# Arabidopsis thaliana HIPP39 – Heavy metal-associated isoprenylated plant protein 39 [O03982]

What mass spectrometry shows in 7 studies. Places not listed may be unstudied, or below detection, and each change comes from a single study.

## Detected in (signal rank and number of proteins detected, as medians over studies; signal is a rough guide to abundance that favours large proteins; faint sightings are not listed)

- leaf: no. 1900 of 3700 (1 study)
- shoot: no. 3100 of 5200 (2 studies)
- seedling: no. 3100 of 4900 (5 studies, 2500 to 3400)

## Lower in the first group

- 150 mM NaCl for 2 days vs untreated, in Col-0 [seedlings of Arabidopsis thaliana Col-0]: 1.8× (n=3)